## Candida albicans orf19.13509, Nuclear localization sequence-binding protein

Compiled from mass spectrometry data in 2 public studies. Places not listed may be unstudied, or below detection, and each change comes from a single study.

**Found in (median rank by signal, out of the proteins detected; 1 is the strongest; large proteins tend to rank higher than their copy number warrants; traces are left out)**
- cultured cells  no. 360 of 3300 (1 study)
- bone marrow-derived macrophages (Mus musculus with Candida albicans)  no. 1300 of 9300 (1 study)

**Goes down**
- Lee medium vs YNB minimal medium [Candida albicans SC5314 cells]: 2.3× (n=4)